== PRDX4 (Peroxiredoxin 4) in Oryctolagus cuniculus [G1SMI6] ==

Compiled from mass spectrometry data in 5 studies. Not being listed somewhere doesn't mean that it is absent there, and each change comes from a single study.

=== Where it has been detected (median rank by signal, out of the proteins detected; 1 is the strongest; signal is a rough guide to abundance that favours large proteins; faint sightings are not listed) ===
liver | rank 290 of 800 (2 studies, 290 to 300)
seminal plasma | rank 240 of 460 (1 study)
liver (Oryctolagus cuniculus with Rabbit haemorrhagic disease virus) | rank 610 of 1200 (1 study)
heart left ventricle | rank 1500 of 4300 (1 study)